**Prl, Prolactin in Mus musculus**

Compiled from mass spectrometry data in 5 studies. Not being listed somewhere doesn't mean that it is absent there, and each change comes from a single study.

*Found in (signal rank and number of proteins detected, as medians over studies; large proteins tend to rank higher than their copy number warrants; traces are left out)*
* cerebrospinal fluid: no. 1100 of 1900 (3 studies, 330 to 1300)
* brain: no. 4400 of 9900 (1 study)

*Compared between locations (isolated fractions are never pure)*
* nucleus vs whole cell input [mouse neural stem cells]: 2.9x higher (n=4)